# Mgam (Maltase-glucoamylase) in Mus musculus

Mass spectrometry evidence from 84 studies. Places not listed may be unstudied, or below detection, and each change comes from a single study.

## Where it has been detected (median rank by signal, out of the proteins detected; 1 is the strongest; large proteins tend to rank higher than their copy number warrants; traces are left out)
- feces	rank 1 of 140 (1 study)
- small intestine epithelium	rank 32 of 4900 (1 study)
- feces (microbial community with Mus musculus)	rank 18 of 530 (2 studies, 2 to 34)
- intestine	rank 140 of 6000 (4 studies, 10 to 1300)
- ileum	rank 110 of 3600 (2 studies, 54 to 170)
- feces (Mus musculus with microbial community)	rank 28 of 170 (1 study)
- synovial fluid	rank 130 of 2000 (1 study)
- intestinal juice	rank 94 of 360 (1 study)
- Hoxb8-derived neutrophils	rank 390 of 3900 (1 study)
- afferent mesenteric lymph	rank 120 of 330 (1 study)
- blood plasma	rank 130 of 390 (8 studies, middle half 100 to 140)
- efferent mesenteric lymph	rank 130 of 350 (1 study)
- ileum (Mus musculus with Schistosoma mansoni)	rank 240 of 1100 (1 study)
- small intestine	rank 500 of 2900 (2 studies, 150 to 850)
- blood plasma (Mus musculus with Candida albicans)	rank 230 of 450 (1 study)
- urine	rank 340 of 640 (1 study)
- lung neutrophils	rank 1100 of 4000 (2 studies, 890 to 1400)
- distal colon	rank 1400 of 6000 (1 study)
- bone marrow neutrophils	rank 1300 of 3800 (2 studies, 1200 to 1400)
- intestinal epithelial cells	rank 1900 of 7300 (1 study)
- reprogrammed hepatocytes	rank 1400 of 3800 (1 study)
- cerebrospinal fluid	rank 1000 of 1800 (1 study)
- kidney	rank 1500 of 4300 (11 studies, middle half 860 to 1900)
- proximal colon	rank 1900 of 5900 (1 study)
- pelvis	rank 2200 of 6100 (1 study)
- femur	rank 2300 of 6200 (1 study)
- forearm bone	rank 2400 of 6400 (1 study)
- blood myeloid cells	rank 2400 of 6000 (1 study)
- calvaria	rank 2100 of 4600 (1 study)
- bone marrow	rank 2700 of 7600 (2 studies, 2100 to 3400)
- blood progenitor cells	rank 2900 of 8300 (1 study)
- heart left ventricle	rank 2600 of 5100 (1 study)
- liver	rank 2900 of 5700 (26 studies, middle half 2300 to 3400)
- colon	rank 3200 of 6100 (2 studies, 2600 to 3800)
- kidney tubules	rank 3400 of 6100 (2 studies, 2500 to 4200)
- heart	rank 3500 of 6500 (3 studies, 1600 to 3800)
- subcutaneous white adipose tissue	rank 3800 of 6100 (1 study)
- adipose tissue	rank 3900 of 6500 (1 study)
- large intestine	rank 4300 of 7300 (1 study)
- gonadal adipose tissue	rank 4200 of 6400 (1 study)
- lung	rank 4400 of 7000 (3 studies, 1300 to 6500)
- glomeruli	rank 6200 of 9700 (1 study)

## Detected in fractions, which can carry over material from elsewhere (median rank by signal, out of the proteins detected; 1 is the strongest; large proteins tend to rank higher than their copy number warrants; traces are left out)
- intestine, integral membranes	rank 2 of 1900 (1 study)
- intestinal organoids, mitochondria	rank 15 of 2700 (1 study)
- kidney, integral membranes	rank 64 of 1700 (1 study)
- blood serum, depleted of abundant proteins	rank 150 of 570 (1 study)
- kidney, extracted fraction	rank 430 of 2300 (1 study)

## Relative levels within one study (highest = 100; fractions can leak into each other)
- kidney 100, liver 35, brain 17
- kidney 100, liver 41, brain 19
- skeletal muscle 100, small intestine 29, kidney 13, bone marrow 11, down to stomach 3

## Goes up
- Hoxb8-immortalized myeloid progenitors from C57BL/6 mice differentiated into macrophages in culture | CCDC134 knockout vs control sgRen | 3.4x (n=4)
- neutrophils differentiated from mouse Hoxb8 cells for 4 days vs mouse Hoxb8 cell-derived progenitors, before differentiation | day 4 neutrophils vs day 0 progenitors, control cells | 1400x (n=3)
- intestinal epithelial cells isolated from the colon of mice | wild-type Citrobacter rodentium infection vs uninfected | 1.3x (n=2)
- kidney of C57BL/6J mice | 4 weeks vs 1 week of age | 6.2x (n=10)
- Lin-negative leukemia stem cells sorted from spleens of leukemic mice | Slc6a6 (TauT) knockout vs wild type | 4.5x (n=5)
- pancreas of mice | cerulein-induced acute pancreatitis vs sham | 2.2x (n=6)
- proximal colon of mice | treated vs untreated | 1.5x (n=8)

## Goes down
- blood plasma of C57BL/6J wild-type mice | Candida albicans infection vs naive, in wild-type mice | 2.2x (n=6)
- blood plasma of TCRα-deficient mice | Candida albicans infection vs naive, in TCRα-deficient mice | 2.2x (n=6)
- blood plasma of 8-week-old C57BL/6J wild-type mice | yeast infection (72 h) vs naive, in wild-type mice | 2.2x (n=6)
- blood plasma of 8-week-old TCRα-knockout mice | yeast infection (72 h) vs naive, in TCRα-knockout mice | 2.2x (n=6)
- blood plasma of C57BL/6 (Black) mice | 5 days after Trypanosoma brucei brucei infection vs before infection, in control Black mice | 6.7x (n=4)
- blood plasma of haptoglobin-knockout mice | 5 days after Trypanosoma brucei brucei infection vs before infection, in haptoglobin-knockout mice | 3.7x (n=4)
- blood plasma of C57BL/6 (Black) mice | 12 days after Trypanosoma brucei brucei infection vs before infection, in control Black mice | 4.6x (n=3)
- blood plasma of haptoglobin-knockout mice | 12 days after Trypanosoma brucei brucei infection vs before infection, in haptoglobin-knockout mice | 2.4x (n=3)
- faeces of mice | 2'-fucosyllactose supplementation vs none, both on a high-fat diet | 4.7x (n=9)
- NP-40 soluble fraction of left ventricles of 14-17 week old mice | Rbm20 R636Q knock-in vs wild type | 1.6x (n=6)
- kidney of adult mice | unilateral ureteral obstruction vs sham operation | quantified only in Sham (n=5)
- extracted fraction of kidneys from mice | Pkd1nl/nl vs wild type | 3x (n=4)
- kidney of mice with hepatocyte-specific Uox deletion and control mice | liver-specific Uox knockout vs control | 1.7x (n=6)
- liver of mice | 2% cholesterol vs none, both Coasy ASO on CDAHFD | 1.6x (n=6)
- livers of adult female mice after 24 h fasting | hepatocyte Tsc1 knockout vs wild type | 1.3x (n=4)
- livers of adult female mice after 24 h fasting | hepatocyte Tsc1 knockout with RagA GTP vs wild type | 1.8x (n=4)
- quiescent primary lung fibroblasts from mice, grown to confluence in culture | 32 °C vs 37 °C, both in 350 mOsm/l medium | 2.3x (n=2)
- spleen of C57BL/6J mice | 4 weeks vs 1 week of age | 1.7x (n=10)

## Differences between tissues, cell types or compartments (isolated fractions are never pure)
- Mus musculus | kidney vs brain | 6x higher (n=2)
- Mus musculus | kidney vs brain | 5.1x higher (n=2)
- Mus musculus | liver vs brain | 2.1x higher (n=2)